== MINCH exposure and central carbon metabolites in human SGBS adipocytes under PPARG blockade ==

Human SGBS preadipocytes were differentiated for 12 days with the PPARG antagonist GW9662, with or without 10 µM MINCH. MINCH is the monoester metabolite of the plasticizer DINCH and has been reported to promote adipocyte differentiation. Holding PPARG blocked tests whether MINCH acts on adipocyte metabolism by another route. Intracellular polar metabolites were measured by targeted LC-MS.

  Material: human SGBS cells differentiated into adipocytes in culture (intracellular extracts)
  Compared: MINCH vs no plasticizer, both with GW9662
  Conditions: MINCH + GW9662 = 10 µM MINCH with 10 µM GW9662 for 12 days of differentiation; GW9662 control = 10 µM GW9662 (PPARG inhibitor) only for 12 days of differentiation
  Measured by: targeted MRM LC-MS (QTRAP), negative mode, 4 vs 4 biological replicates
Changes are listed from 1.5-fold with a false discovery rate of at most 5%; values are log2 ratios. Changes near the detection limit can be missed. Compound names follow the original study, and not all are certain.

Of 26 compounds compared, 2 were higher and none lower in “MINCH + GW9662” than in “GW9662 control”.

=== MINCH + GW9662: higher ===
  Malonyl-CoA [+2.4]
  Oxaloacetic acid [+0.8]

The largest shift is in malonyl-CoA, the building block for de novo fatty acid synthesis, with oxaloacetate also higher. Together these are consistent with a shift toward lipogenesis even with PPARG blocked, though metabolite levels alone do not measure flux. Part of the same pattern is seen in cells given rosiglitazone with GW9662.